**UL52, DNA primase, Human herpesvirus 1**

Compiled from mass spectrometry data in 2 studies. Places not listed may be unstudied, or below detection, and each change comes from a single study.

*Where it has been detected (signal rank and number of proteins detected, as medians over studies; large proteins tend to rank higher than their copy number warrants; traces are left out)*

mature monocyte-derived dendritic cells (Homo sapiens with human herpesvirus 1)  rank 1900 of 3800 (1 study)
monocyte-derived mature dendritic cells (Homo sapiens with Human alphaherpesvirus 1)  rank 2100 of 3900 (1 study)

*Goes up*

human iPSC-derived (KOLF2.1J) neurons differentiated for 21 days | HSV-1 (MOI 0.1, 5 days) vs mock infection | 25-fold (n=3)
human iPSC-derived (KOLF2.1J) neurons differentiated for 21 days | HSV-1 (MOI 1, 5 days) vs mock infection | 40-fold (n=3)
human iPSC-derived (KOLF2.1J) neurons differentiated for 21 days | HSV-1 (MOI 5, 5 days) vs mock infection | 27-fold (n=3)